GFER Sulfhydryl oxidase, Bos taurus [E1BF52]

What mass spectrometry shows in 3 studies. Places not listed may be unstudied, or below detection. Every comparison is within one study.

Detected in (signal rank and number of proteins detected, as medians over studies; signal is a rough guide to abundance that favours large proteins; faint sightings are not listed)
* sperm — no. 1000 of 2500 (1 study)
* granulosa cells — no. 2200 of 4100 (1 study)
* kidney — no. 2700 of 5200 (1 study)